Cricetulus griseus I79_021377 – Ataxin-10

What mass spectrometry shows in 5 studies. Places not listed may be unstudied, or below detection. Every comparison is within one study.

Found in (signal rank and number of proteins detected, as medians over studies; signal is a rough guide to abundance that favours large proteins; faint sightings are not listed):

CHO-K1 cells; #610 of 3700 (4 studies, 540 to 1100)
CHO-K1GS cells; #1800 of 4700 (1 study)

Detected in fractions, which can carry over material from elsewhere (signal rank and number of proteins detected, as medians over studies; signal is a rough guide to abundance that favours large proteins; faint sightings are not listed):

CHO cells, subcellular fractions pooled; #1200 of 4600 (1 study)